# nascent polypeptide-associated complex subunit alpha isoform X1 (XP_020947462.1) in Sus scrofa

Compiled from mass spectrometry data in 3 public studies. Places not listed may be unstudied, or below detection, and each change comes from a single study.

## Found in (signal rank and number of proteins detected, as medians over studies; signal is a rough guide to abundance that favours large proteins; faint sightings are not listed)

- muscle satellite cells	#300 of 2700 (1 study)
- skeletal muscle (thigh)	#260 of 1700 (1 study)
- skeletal muscle (upper arm)	#260 of 1600 (1 study)
- heart	#290 of 1700 (1 study)
- skeletal muscle	#300 of 1800 (2 studies, 250 to 350)
- triceps brachii muscle	#350 of 950 (1 study)
- biceps femoris muscle	#420 of 910 (1 study)